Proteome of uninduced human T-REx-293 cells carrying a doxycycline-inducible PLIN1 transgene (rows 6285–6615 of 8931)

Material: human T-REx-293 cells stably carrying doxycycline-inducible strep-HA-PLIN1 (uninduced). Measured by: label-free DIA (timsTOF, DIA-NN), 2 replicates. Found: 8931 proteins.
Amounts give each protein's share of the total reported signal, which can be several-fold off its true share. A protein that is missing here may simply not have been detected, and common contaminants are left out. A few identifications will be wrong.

gene	name	share (ppm)	found in
FHIP1B	FHF complex subunit HOOK-interacting protein 1B	15	2/2
KBTBD11	Kelch repeat and BTB domain-containing protein 11	15	2/2
AP5M1	AP-5 complex subunit mu-1	15	2/2
WIPI2	WD repeat domain phosphoinositide-interacting protein 2	15	2/2
FANCA	Fanconi anemia group A protein	15	2/2
PFKFB3	6-phosphofructo-2-kinase/fructose-2,6-bisphosphatase 3	15	2/2
TUFT1	Tuftelin	15	2/2
PIGA	Phosphatidylinositol N-acetylglucosaminyltransferase subunit A	15	2/2
ELOVL4	Very long chain fatty acid elongase 4	15	2/2
GFPT2/GFPT1	Glutamine--fructose-6-phosphate aminotransferase [isomerizing] 2	15	2/2
FBXW4	F-box/WD repeat-containing protein 4	15	2/2
FLCN	Folliculin	15	2/2
PSD3	PH and SEC7 domain-containing protein 3	15	2/2
WDSUB1	WD repeat, SAM and U-box domain-containing protein 1	15	2/2
ELOVL2	Very long chain fatty acid elongase 2	15	2/2
MTFR2	Mitochondrial fission regulator 2	15	2/2
ANKRD26	Ankyrin repeat domain-containing protein 26	15	2/2
C8orf82	UPF0598 protein C8orf82	15	2/2
ZNHIT1	Zinc finger HIT domain-containing protein 1	15	2/2
ZNF576	Zinc finger protein 576	15	2/2
MB21D2	Nucleotidyltransferase MB21D2	15	2/2
C1orf43	Protein C1orf43	15	2/2
ALKBH3	Alpha-ketoglutarate-dependent dioxygenase alkB homolog 3	15	2/2
PER3	Period circadian protein homolog 3	15	2/2
FIRRM	FIGNL1-interacting regulator of recombination and mitosis	15	2/2
RC3H2	Roquin-2	15	2/2
NFKBIE	NF-kappa-B inhibitor epsilon	15	2/2
TAF1B	TATA box-binding protein-associated factor RNA polymerase I subunit B	15	2/2
PKNOX1	Homeobox protein PKNOX1	15	2/2
DOCK1	Dedicator of cytokinesis protein 1	15	2/2
LRFN3	Leucine-rich repeat and fibronectin type-III domain-containing protein 3	15	2/2
FBXO4	F-box only protein 4	15	2/2
FBXO11	F-box only protein 11	15	2/2
TOM1L2	TOM1-like protein 2	15	2/2
MKNK1	MAP kinase-interacting serine/threonine-protein kinase 1	15	2/2
VPS37C	Vacuolar protein sorting-associated protein 37C	15	2/2
ARB2A	Cotranscriptional regulator ARB2A	15	2/2
CEP20	Centrosomal protein 20	15	2/2
LYSMD2	LysM and putative peptidoglycan-binding domain-containing protein 2	15	2/2
DGKH	Diacylglycerol kinase eta	15	2/2
PLEKHG3	Pleckstrin homology domain-containing family G member 3	15	2/2
CYREN	Cell cycle regulator of non-homologous end joining	15	2/2
AGGF1	Angiogenic factor with G patch and FHA domains 1	15	2/2
NFX1	Transcriptional repressor NF-X1	15	2/2
SH3RF1	E3 ubiquitin-protein ligase SH3RF1	15	2/2
PARP2	Poly [ADP-ribose] polymerase 2	15	2/2
ARHGAP29	Rho GTPase-activating protein 29	15	2/2
LDLRAP1	Low density lipoprotein receptor adapter protein 1	15	2/2
INO80C	INO80 complex subunit C	15	2/2
PRKD1	Serine/threonine-protein kinase D1	15	2/2
SUPT20H	Transcription factor SPT20 homolog	15	2/2
EAF1	ELL-associated factor 1	15	2/2
PHAF1	Phagosome assembly factor 1	15	2/2
EXTL3	Exostosin-like 3	15	2/2
ERCC6	DNA excision repair protein ERCC-6	15	2/2
WDCP	WD repeat and coiled-coil-containing protein	15	2/2
SNTB1	Beta-1-syntrophin	15	2/2
TCF3	Transcription factor E2-alpha	15	2/2
PDE4DIP	Myomegalin	15	2/2
UQCC6	Ubiquinol-cytochrome c reductase complex assembly factor 6	15	2/2
BUB1	Mitotic checkpoint serine/threonine-protein kinase BUB1	15	2/2
ASXL2	Putative Polycomb group protein ASXL2	15	2/2
DAB2	Disabled homolog 2	15	2/2
KXD1	KxDL motif-containing protein 1	15	2/2
USP54	Ubiquitin carboxyl-terminal hydrolase 54	15	2/2
DDX19B	ATP-dependent RNA helicase DDX19B	15	2/2
FNDC3B	Fibronectin type III domain-containing protein 3B	15	2/2
ZNF217	Zinc finger protein 217	15	2/2
NKAPD1	Uncharacterized protein NKAPD1	15	2/2
DNLZ	DNL-type zinc finger protein	15	2/2
C1orf226	Uncharacterized protein C1orf226	15	2/2
SNX15	Sorting nexin-15	15	2/2
TAOK3	Serine/threonine-protein kinase TAO3	15	2/2
SYVN1	E3 ubiquitin-protein ligase synoviolin	15	2/2
MBD6	Methyl-CpG-binding domain protein 6	15	2/2
SALL2	Sal-like protein 2	15	2/2
OTUD7B	OTU domain-containing protein 7B	15	2/2
HIC2	Hypermethylated in cancer 2 protein	15	2/2
NKTR	NK-tumor recognition protein	15	2/2
ST7	Suppressor of tumorigenicity 7 protein	15	2/2
RREB1	Ras-responsive element-binding protein 1	15	2/2
ZDHHC20	Palmitoyltransferase ZDHHC20	15	2/2
KRAS	GTPase KRas	15	2/2
COPRS	Coordinator of PRMT5 and differentiation stimulator	15	2/2
TRAF6	TNF receptor-associated factor 6	15	2/2
MAPK12	Mitogen-activated protein kinase 12	15	2/2
PFKFB2	6-phosphofructo-2-kinase/fructose-2,6-bisphosphatase 2	15	2/2
WDR89	WD repeat-containing protein 89	15	2/2
N4BP2L2	NEDD4-binding protein 2-like 2	15	2/2
RNF169	E3 ubiquitin-protein ligase RNF169	15	2/2
UNK	RING finger protein unkempt homolog	15	2/2
ENTPD6	Ectonucleoside triphosphate diphosphohydrolase 6	15	2/2
ORC1	Origin recognition complex subunit 1	15	2/2
INTS8	Integrator complex subunit 8	15	2/2
SEC14L4	SEC14-like protein 4	15	2/2
GOLGA1	Golgin subfamily A member 1	15	2/2
PGK2	Phosphoglycerate kinase 2	15	2/2
CCDC71L	Coiled-coil domain-containing protein 71L	15	2/2
CFAP97	Cilia- and flagella-associated protein 97	15	2/2
SYNJ1	Synaptojanin-1	15	2/2
VEZF1	Vascular endothelial zinc finger 1	15	2/2
SEPTIN10	Septin-10	15	2/2
PLEKHA3	Pleckstrin homology domain-containing family A member 3	15	2/2
GSKIP	GSK3B-interacting protein	15	2/2
ACP6	Lysophosphatidic acid phosphatase type 6	15	2/2
MAPKAPK3	MAP kinase-activated protein kinase 3	15	2/2
STAMBPL1	AMSH-like protease	15	2/2
DCAF5	DDB1- and CUL4-associated factor 5	15	2/2
ZKSCAN8	Zinc finger protein with KRAB and SCAN domains 8	15	2/2
PDCD7	Programmed cell death protein 7	15	2/2
TOR3A	Torsin-3A	15	2/2
BOLA3	BolA-like protein 3	15	2/2
MPHOSPH9	M-phase phosphoprotein 9	15	2/2
RNF13	E3 ubiquitin-protein ligase RNF13	15	2/2
N4BP1	NEDD4-binding protein 1	15	2/2
TBC1D22A	TBC1 domain family member 22A	15	2/2
EHD3	EH domain-containing protein 3	15	2/2
UBOX5	RING finger protein 37	15	2/2
PTPRS	Receptor-type tyrosine-protein phosphatase S	15	2/2
GNPDA2	Glucosamine-6-phosphate deaminase 2	15	2/2
ZC3H10	Zinc finger CCCH domain-containing protein 10	15	2/2
E2F6	Transcription factor E2F6	15	2/2
SLC39A1	Zinc transporter ZIP1	15	2/2
CLN3	Battenin	15	2/2
NAAA	N-acylethanolamine-hydrolyzing acid amidase	15	2/2
CRY2	Cryptochrome-2	15	2/2
TTC17	Tetratricopeptide repeat protein 17	15	2/2
PTPRM	Receptor-type tyrosine-protein phosphatase mu	15	2/2
FHIT	Bis(5'-adenosyl)-triphosphatase	15	2/2
CREG1	Protein CREG1	14	2/2
NCOA2	Nuclear receptor coactivator 2	14	2/2
SIRPA	Tyrosine-protein phosphatase non-receptor type substrate 1	14	2/2
TCF12	Transcription factor 12	14	2/2
DCAF4	DDB1- and CUL4-associated factor 4	14	2/2
AZI2	5-azacytidine-induced protein 2	14	2/2
SLC2A3	Solute carrier family 2, facilitated glucose transporter member 3	14	2/2
BRWD1	Bromodomain and WD repeat-containing protein 1	14	2/2
FAM53C	Protein FAM53C	14	2/2
LGALS8	Galectin-8	14	2/2
SEC14L2	SEC14-like protein 2	14	2/2
ASNSD1	Asparagine synthetase domain-containing protein 1	14	2/2
CNK3/IPCEF1/CNKSR3	CNK3/IPCEF1 fusion protein	14	2/2
GPRASP2	G-protein coupled receptor-associated sorting protein 2	14	2/2
RERE	Arginine-glutamic acid dipeptide repeats protein	14	2/2
SLC23A2	Solute carrier family 23 member 2	14	2/2
FKBP7	Peptidyl-prolyl cis-trans isomerase FKBP7	14	2/2
ZNF516	Zinc finger protein 516	14	2/2
HSPG2	Basement membrane-specific heparan sulfate proteoglycan core protein	14	2/2
NDRG4	Protein NDRG4	14	2/2
SDK2	Protein sidekick-2	14	2/2
ETNK1	Ethanolamine kinase 1	14	2/2
CYB561D2	Transmembrane reductase CYB561D2	14	2/2
MBIP	MAP3K12-binding inhibitory protein 1	14	2/2
SOS1	Son of sevenless homolog 1	14	2/2
APBB2	Amyloid beta precursor protein binding family B member 2	14	2/2
CARMIL2	Capping protein, Arp2/3 and myosin-I linker protein 2	14	2/2
ATG101	Autophagy-related protein 101	14	2/2
ANKRD13A	Ankyrin repeat domain-containing protein 13A	14	2/2
DPH7	Diphthine methyltransferase	14	2/2
TUSC3	Dolichyl-diphosphooligosaccharide--protein glycosyltransferase subunit TUSC3	14	2/2
HUS1	Checkpoint protein HUS1	14	2/2
PTPN12	Tyrosine-protein phosphatase non-receptor type 12	14	2/2
MINDY1	Ubiquitin carboxyl-terminal hydrolase MINDY-1	14	2/2
GORASP1	Golgi reassembly-stacking protein 1	14	2/2
ZFAND3	AN1-type zinc finger protein 3	14	1/2
TRPS1	Zinc finger transcription factor Trps1	14	2/2
MEX3A	RNA-binding protein MEX3A	14	2/2
LRCH3	DISP complex protein LRCH3	14	2/2
NEK3	Serine/threonine-protein kinase Nek3	14	2/2
TTC33	Tetratricopeptide repeat protein 33	14	2/2
MICOS10	MICOS complex subunit MIC10	14	2/2
EPHA4	Ephrin type-A receptor 4	14	2/2
HMBOX1	Homeobox-containing protein 1	14	2/2
ZFYVE1	Zinc finger FYVE domain-containing protein 1	14	2/2
MITD1	MIT domain-containing protein 1	14	2/2
CHKA	Choline kinase alpha	14	2/2
TP73	Tumor protein p73	14	2/2
FOXJ3	Forkhead box protein J3	14	2/2
MED19	Mediator of RNA polymerase II transcription subunit 19	14	2/2
ITGA8	Integrin alpha-8	14	2/2
ABL1	Tyrosine-protein kinase ABL1	14	2/2
ZFX	Zinc finger X-chromosomal protein	14	2/2
SLC46A1	Proton-coupled folate transporter	14	2/2
TRMT61B	tRNA (adenine(58)-N(1))-methyltransferase, mitochondrial	14	2/2
OTUB2	Ubiquitin thioesterase OTUB2	14	2/2
TRMT10A	tRNA methyltransferase 10 homolog A	14	2/2
HOXA5	Homeobox protein Hox-A5	14	2/2
CEP152	Centrosomal protein of 152 kDa	14	2/2
PDP1	[Pyruvate dehydrogenase [acetyl-transferring]]-phosphatase 1, mitochondrial	14	2/2
POM121	Nuclear envelope pore membrane protein POM 121	14	2/2
ATPSCKMT	ATP synthase subunit C lysine N-methyltransferase	14	2/2
ALAS1	5-aminolevulinate synthase, non-specific, mitochondrial	14	2/2
RAB3D	Ras-related protein Rab-3D	14	2/2
BRCA2	Breast cancer type 2 susceptibility protein	14	2/2
SH3KBP1	SH3 domain-containing kinase-binding protein 1	14	2/2
GPN2	GPN-loop GTPase 2	14	2/2
CDX2	Homeobox protein CDX-2	14	2/2
PI4K2B	Phosphatidylinositol 4-kinase type 2-beta	14	2/2
CDK13	Cyclin-dependent kinase 13	14	2/2
SLC22A5	Organic cation/carnitine transporter 2	14	2/2
GSTT2/GSTT2B	Glutathione S-transferase theta-2	14	2/2
SLC5A3	Sodium/myo-inositol cotransporter	14	2/2
FGFR1OP2	FGFR1 oncogene partner 2	14	2/2
CHFR	E3 ubiquitin-protein ligase CHFR	14	2/2
DPAGT1	UDP-N-acetylglucosamine--dolichyl-phosphate N-acetylglucosaminephosphotransferase	14	2/2
INPP5F	Phosphatidylinositide phosphatase SAC2	14	2/2
FLYWCH1	FLYWCH-type zinc finger-containing protein 1	14	2/2
ATL3	Atlastin-3	14	2/2
MCF2L	Guanine nucleotide exchange factor DBS	14	2/2
FAM168A	Protein FAM168A	14	2/2
ERICH5	Glutamate-rich protein 5	14	2/2
BMPR1A	Bone morphogenetic protein receptor type-1A	14	2/2
RIC8B	Chaperone Ric-8B	14	2/2
MAPK7	Mitogen-activated protein kinase 7	14	2/2
TG	Thyroglobulin	14	1/2
AKIRIN2	Akirin-2	14	2/2
EEF2K	Eukaryotic elongation factor 2 kinase	14	2/2
EHBP1	EH domain-binding protein 1	14	2/2
FAM83B	Protein FAM83B	14	2/2
OPTN	Optineurin	14	2/2
REEP3	Receptor expression-enhancing protein 3	14	2/2
ARHGEF18	Rho guanine nucleotide exchange factor 18	14	2/2
CENPA	Histone H3-like centromeric protein A	14	2/2
BCL2L12	Bcl-2-like protein 12	14	2/2
ATP11A	Phospholipid-transporting ATPase IH	14	2/2
TRIP10	Cdc42-interacting protein 4	14	2/2
FRAS1	Extracellular matrix organizing protein FRAS1	14	2/2
FAM135A	Protein FAM135A	14	2/2
HOMER2	Homer protein homolog 2	14	2/2
TCEAL1	Transcription elongation factor A protein-like 1	14	2/2
CEP63	Centrosomal protein of 63 kDa	14	2/2
HEATR5A	HEAT repeat-containing protein 5A	14	2/2
ATP13A3	Polyamine-transporting ATPase 13A3	14	2/2
OGFOD3	2-oxoglutarate and iron-dependent oxygenase domain-containing protein 3	14	2/2
LRCH4	Leucine-rich repeat and calponin homology domain-containing protein 4	14	2/2
ZFP62	Zinc finger protein 62 homolog	14	2/2
LYL1	Protein lyl-1	14	1/2
ZNF385A	Zinc finger protein 385A	14	2/2
MAP4K3	Mitogen-activated protein kinase kinase kinase kinase 3	14	2/2
PCBD2	Pterin-4-alpha-carbinolamine dehydratase 2	14	2/2
TMOD2	Tropomodulin-2	14	2/2
PTS	6-pyruvoyl tetrahydrobiopterin synthase	14	2/2
ZNF462	Zinc finger protein 462	14	2/2
CANT1	Soluble calcium-activated nucleotidase 1	14	2/2
BLOC1S4	Biogenesis of lysosome-related organelles complex 1 subunit 4	14	2/2
MIEF2	Mitochondrial dynamics protein MID49	14	2/2
ARHGAP22	Rho GTPase-activating protein 22	14	2/2
CEP76	Centrosomal protein of 76 kDa	14	2/2
BLTP3B	Bridge-like lipid transfer protein family member 3B	14	2/2
CCDC186	Coiled-coil domain-containing protein 186	14	2/2
PCDH1	Protocadherin-1	14	2/2
HOXC13	Homeobox protein Hox-C13	14	2/2
LPIN2	Phosphatidate phosphatase LPIN2	14	2/2
CSGALNACT2	Chondroitin sulfate N-acetylgalactosaminyltransferase 2	14	2/2
TGFBR1	TGF-beta receptor type-1	14	2/2
PPCDC	Phosphopantothenoylcysteine decarboxylase	14	2/2
NDRG2	Protein NDRG2	14	2/2
CBR4	3-oxoacyl-[acyl-carrier-protein] reductase	14	2/2
RNF10	E3 ubiquitin-protein ligase RNF10	14	2/2
ZNF574	Zinc finger protein 574	14	2/2
ZNF362	Zinc finger protein 362	14	2/2
MIEN1	Migration and invasion enhancer 1	14	2/2
MOSPD1	Motile sperm domain-containing protein 1	14	2/2
TCEAL3	Transcription elongation factor A protein-like 3	14	2/2
RNF6	E3 ubiquitin-protein ligase RNF6	14	2/2
CCDC174	Coiled-coil domain-containing protein 174	14	2/2
MLLT3	Protein AF-9	14	2/2
NECTIN1	Nectin-1	14	2/2
RBFA	Putative ribosome-binding factor A, mitochondrial	14	2/2
SH3PXD2B	SH3 and PX domain-containing protein 2B	14	2/2
EDIL3	EGF-like repeat and discoidin I-like domain-containing protein 3	14	2/2
MAP2K5	Dual specificity mitogen-activated protein kinase kinase 5	14	2/2
NKIRAS1	NF-kappa-B inhibitor-interacting Ras-like protein 1	14	2/2
NFRKB	Nuclear factor related to kappa-B-binding protein	14	2/2
SIVA1	Apoptosis regulatory protein Siva	14	2/2
MFSD8	Major facilitator superfamily domain-containing protein 8	14	2/2
POGK	Pogo transposable element with KRAB domain	14	2/2
ATG2A	Autophagy-related protein 2 homolog A	14	2/2
EMC9	ER membrane protein complex subunit 9	14	2/2
MLLT10	Protein AF-10	14	2/2
USP28	Ubiquitin carboxyl-terminal hydrolase 28	14	2/2
SYNRG	Synergin gamma	14	2/2
TGS1	Trimethylguanosine synthase	14	2/2
PLCL2	Inactive phospholipase C-like protein 2	14	2/2
RSAD1	Radical S-adenosyl methionine domain-containing protein 1, mitochondrial	14	2/2
SMARCAL1	SWI/SNF-related matrix-associated actin-dependent regulator of chromatin subfamily A-like protein 1	14	2/2
SLC29A2	Equilibrative nucleoside transporter 2	14	2/2
PPTC7	Protein phosphatase PTC7 homolog	14	2/2
ADAT1	tRNA-specific adenosine deaminase 1	14	2/2
MAP3K21	Mitogen-activated protein kinase kinase kinase 21	14	2/2
ZSCAN25	Zinc finger and SCAN domain-containing protein 25	14	2/2
MAP3K2	Mitogen-activated protein kinase kinase kinase 2	14	2/2
PRDM2	PR domain zinc finger protein 2	14	2/2
MGRN1	E3 ubiquitin-protein ligase MGRN1	14	2/2
ARHGAP39	Rho GTPase-activating protein 39	14	2/2
GKAP1	G kinase-anchoring protein 1	14	2/2
DIAPH2	Protein diaphanous homolog 2	14	2/2
IFT172	Intraflagellar transport protein 172 homolog	14	2/2
ADCY9	Adenylate cyclase type 9	14	2/2
EEPD1	Endonuclease/exonuclease/phosphatase family domain-containing protein 1	14	2/2
FHL2	Four and a half LIM domains protein 2	14	2/2
SUPT3H	Transcription initiation protein SPT3 homolog	14	2/2
WDR37	WD repeat-containing protein 37	14	2/2
PRDM15	PR domain zinc finger protein 15	14	2/2
RC3H1	Roquin-1	14	2/2
CXorf38	Uncharacterized protein CXorf38	14	2/2
EP400P1	Putative EP400-like protein	14	2/2
SERF1A	Small EDRK-rich factor 1	14	2/2
RAB11FIP2	Rab11 family-interacting protein 2	14	2/2
TMEM132E	Transmembrane protein 132E	14	2/2
TNRC6C	Trinucleotide repeat-containing gene 6C protein	14	2/2
SPIRE1	Protein spire homolog 1	14	2/2
UQCC4	Ubiquinol-cytochrome c reductase complex assembly factor 4	14	2/2
BCL11A	BCL11 transcription factor A	14	2/2
ZNF485	Zinc finger protein 485	14	2/2
SNX14	Sorting nexin-14	14	2/2
PXK	PX domain-containing protein kinase-like protein	13	2/2
MMACHC	Cyanocobalamin reductase / alkylcobalamin dealkylase	13	2/2
ABHD17B	Alpha/beta hydrolase domain-containing protein 17B	13	2/2
MYD88	Myeloid differentiation primary response protein MyD88	13	2/2
AMMECR1	Nuclear protein AMMECR1	13	2/2
ATP7B	Copper-transporting ATPase 2	13	2/2
PODXL2	Podocalyxin-like protein 2	13	2/2
COL6A1	Collagen alpha-1(VI) chain	13	2/2
FAM171A2	Protein FAM171A2	13	2/2
ZEB1	Zinc finger E-box-binding homeobox 1	13	2/2
DTX3	Probable E3 ubiquitin-protein ligase DTX3	13	2/2
WDR59	GATOR2 complex protein WDR59	13	2/2
TMEM104	Transmembrane protein 104	13	2/2
ZNF131	Zinc finger protein 131	13	2/2
TMEM242	Transmembrane protein 242	13	2/2